Title: Ribonuclease R (rnr) in Escherichia coli

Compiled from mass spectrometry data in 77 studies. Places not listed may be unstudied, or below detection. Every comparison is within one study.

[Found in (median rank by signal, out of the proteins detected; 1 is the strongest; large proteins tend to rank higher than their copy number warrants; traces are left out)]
- cultured cells (Escherichia coli with Escherichia virus T7): no. 310 of 2700 (1 study)
- cultured cells (Escherichia coli with Piromyces finnis): no. 240 of 1600 (1 study)
- cultured cells: no. 430 of 1800 (60 studies, middle half 290 to 630)
- cultured cells (Escherichia coli with Eggerthella lenta): no. 380 of 1300 (1 study)
- biofilm: no. 600 of 2100 (2 studies, 460 to 740)
- cultured cells (Escherichia coli with Escherichia phage hildybeyeler): no. 870 of 2400 (1 study)
- SNU-C5 cells (Homo sapiens with Escherichia coli): no. 4100 of 9100 (1 study)

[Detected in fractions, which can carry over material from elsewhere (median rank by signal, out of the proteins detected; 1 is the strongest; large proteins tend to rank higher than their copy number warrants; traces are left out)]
- cultured cells, OOPS interphase: no. 32 of 1100 (1 study)
- cultured cells, membrane vesicles, gradient fraction 2: no. 67 of 760 (1 study)
- cultured cells, 50S ribosomal subunits: no. 59 of 560 (1 study)
- cultured cells, 40S particles: no. 84 of 1000 (1 study)
- cultured cells, 20S particles: no. 130 of 1100 (1 study)
- cultured cells, 30S ribosomal particles: no. 150 of 1000 (1 study)
- cultured cells, membrane vesicles, gradient fraction 10: no. 180 of 1100 (1 study)
- cultured cells, 50S ribosomal particles: no. 190 of 860 (1 study)
- cultured cells, membrane vesicles, gradient fraction 11: no. 290 of 1900 (1 study)
- cultured cells, membrane vesicles: no. 260 of 1500 (1 study)
- cultured cells, ribosomes: no. 180 of 660 (1 study)
- cultured cells, membrane vesicles, gradient fraction 3: no. 300 of 1600 (1 study)
- cultured cells, inclusion bodies: no. 250 of 1100 (1 study)
- cultured cells, membrane vesicles, gradient fraction 8: no. 360 of 2000 (1 study)
- cultured cells, soluble high molecular weight fraction: no. 370 of 1800 (1 study)
- cultured cells, insoluble fraction: no. 300 of 1100 (1 study)
- cultured cells, soluble fraction: no. 420 of 2100 (1 study)
- cultured cells, membranes: no. 430 of 2000 (1 study)
- culture medium (Escherichia phage lambda with Escherichia coli): no. 420 of 1500 (1 study)
- cultured cells, membrane vesicles, gradient fraction 7: no. 490 of 2000 (1 study)
- cultured cells, membrane vesicles, gradient fraction 6: no. 560 of 2000 (1 study)

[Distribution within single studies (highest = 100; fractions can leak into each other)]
- fractions of cultured cells: membrane vesicles, gradient fraction 2 100, membrane vesicles, gradient fraction 10 41, membrane vesicles, gradient fraction 3 40, membrane vesicles, gradient fraction 11 39, down to membrane vesicles, gradient fraction 5 19

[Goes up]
- Escherichia coli K-12 cells adhered for 3 h to hyaluronic acid hydrogels; soft HA gel (44 Pa) vs stiffer HA gel (2 kPa): 4.9× (n=3)
- Escherichia coli K-12 MG1655 cells; L31 deletion vs wild type: 5.7× (n=3)
- 40S particles from sucrose gradients of Escherichia coli K-12 cells vs 50S ribosomal particles from sucrose gradients of Escherichia coli K-12 cells; 40S particles vs 50S particles, both in rneΔMTS strain: 2.1× (n=4)
- OOPS interphase (protein-RNA adducts) from UV-cross-linked Escherichia coli K-12 DH5α cells grown in M9LB medium; exponential phase vs lag phase: 1.5× (n=3)
- Escherichia coli BW25113 cells grown anaerobically in LB with nitrate; mnmA deletion vs wild type: 2× (n=3)
- engineered formatotrophic Escherichia coli K4 strains carrying the mevalonate pathway plasmid; evolved K4Me1 vs K4e parental strain, during mevalonate production: 1.5× (n=4)
- human SNU-C5 colorectal cancer cells; EPEC-0 infection (2 h) vs uninfected: 3.4× (n=2)
- human SNU-C5 colorectal cancer cells; EPEC-1 infection (2 h) vs uninfected: 15× (n=2)
- human SNU-C5 colorectal cancer cells; EPEC-2 infection (2 h) vs uninfected: 11× (n=2)
- human SNU-C5 colorectal cancer cells; EPEC-1 TirAA infection (2 h) vs uninfected: 17× (n=2)

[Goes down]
- Escherichia coli K-12 cells growing in LB; 90 min outgrowth vs stationary phase (0 min): 5× (n=2)
- OOPS interphase (protein-RNA adducts) from UV-cross-linked Escherichia coli K-12 DH5α cells grown in M9LB medium; early stationary phase vs exponential phase: 1.4× (n=3)
- Escherichia coli K-12 MG1655 cultures; lon E240K suppressor vs rnpA49 parent, both at 30 C: 1.4× (n=2)
- Escherichia coli K-12 MG1655 cultures; 5x rnpA49 amplification vs rnpA49 parent, both at 30 C: 1.5× (n=2)
- Escherichia coli K-12 MG1655 cultures; 5x rnpA49 amplification vs rnpA49 parent, both at 40 C: 1.7× (n=2)
- Escherichia coli K-12 MG1655 cultures in minimal medium; 0.95 mM glyphosate from start (chronic) vs vehicle control: 1.5× (n=3)
- Escherichia coli ATCC 25922 cells grown in LB to early stationary phase; corramycin (0.125x MIC) vs DMSO: 1.6× (n=4)

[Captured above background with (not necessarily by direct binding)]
- anti-FLAG pull-downs of peptidisc-reconstituted membrane proteome from Escherichia coli K-12 cells; SecY-SPA pull-down vs control pull-down: quantified only in SecY bait (n=3)
- soluble lysate of Escherichia coli on Ni-NTA columns; Resc4 pull-down vs column without bait: 59× (n=2)

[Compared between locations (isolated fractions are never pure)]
- Escherichia coli K-12 MG1655 cells grown in LB to early stationary phase; Tris/Triton X-100-soluble fraction vs Tris-soluble fraction: quantified only in Tris-soluble (n=3)